# Mus musculus Fat2, Protocadherin Fat 2

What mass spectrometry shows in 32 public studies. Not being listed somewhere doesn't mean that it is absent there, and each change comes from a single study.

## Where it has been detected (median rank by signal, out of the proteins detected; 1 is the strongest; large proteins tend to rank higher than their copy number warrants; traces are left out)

  cerebrospinal fluid | no. 840 of 1900 (3 studies, 690 to 1200)
  cortical GFP-negative cells | no. 1300 of 4700 (1 study)
  cerebellum | no. 1500 of 4500 (10 studies, middle half 1300 to 1600)
  Purkinje cells | no. 1200 of 2600 (1 study)
  brain | no. 2300 of 6900 (7 studies, 630 to 4800)
  hippocampus | no. 3500 of 7300 (3 studies, 890 to 3800)
  colon (Mus musculus with Citrobacter rodentium) | no. 3200 of 4700 (1 study)
  paw skin | no. 4600 of 6900 (2 studies, 4400 to 4800)
  kidney | no. 5700 of 11000 (1 study)

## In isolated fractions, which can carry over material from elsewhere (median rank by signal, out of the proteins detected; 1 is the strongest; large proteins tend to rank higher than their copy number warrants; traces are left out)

  tail tendon, high salt/SDS extract | no. 140 of 1100 (1 study)

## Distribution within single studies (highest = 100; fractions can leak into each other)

  brain 100, liver 41, kidney 39
  cerebellum 100

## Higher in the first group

  8F mini-oocytes (day 21) vs in vivo fully grown oocytes [oocyte-like cells (mini-oocytes) induced in culture from mouse embryonic stem cells vs fully grown oocytes collected from ovaries of mice]: 2.7x (n=3)

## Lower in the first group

  low-pain neuromas vs uninjured intact nerves [sciatic nerve tissue of adult mice]: 1.4x (n=6)
  high-pain neuromas vs uninjured intact nerves [sciatic nerve tissue of adult mice]: 1.4x (n=6)

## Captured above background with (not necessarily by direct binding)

  photosensitizer compound 2 vs control compound [cerebellum homogenates of 5-week-old mice]: 20x (n=3)
  light irradiation (100 mA) vs no light [biotin-labeled proteins enriched from mouse cerebellum after in vivo photo-proximity labeling with GRID2 nanobody Nb381-DBF and labeling reagent 2]: 2.2x (n=2)
  light irradiation (50 mA) vs 0 mA [biotin-labeled proteins enriched from mouse cerebellum after in vivo photo-proximity labeling with GRID2 nanobody Nb381-DBF and labeling reagent 2]: 3.1x (n=2)
  light irradiation (100 mA) vs no light [biotin-labeled proteins enriched from mouse cerebellum after in vivo photo-proximity labeling with GRID2 nanobody Nb381-DBF and labeling reagent 3 (Hyd-PEG4-dBt)]: 7.7x (n=2)
  light irradiation (50 mA) vs no light [biotin-labeled proteins enriched from mouse cerebellum after in vivo photo-proximity labeling with GRID2 nanobody Nb381-DBF and labeling reagent 3 (Hyd-PEG4-dBt)]: 5.2x (n=2)
  Nb381-DBF (GRID2-targeted) vs MBF-COOH photosensitizer [biotin-labeled proteins enriched from mouse cerebellum after in vivo photo-proximity labeling with labeling reagent 2]: 8.8x (n=2)

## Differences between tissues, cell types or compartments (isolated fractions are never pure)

  cerebellum vs frontal cortex [Mus musculus]: quantified only in Cerebellum (n=8)
  kidney vs brain [Mus musculus]: 2.6x lower (n=2)
  liver vs brain [Mus musculus]: 2.5x lower (n=2)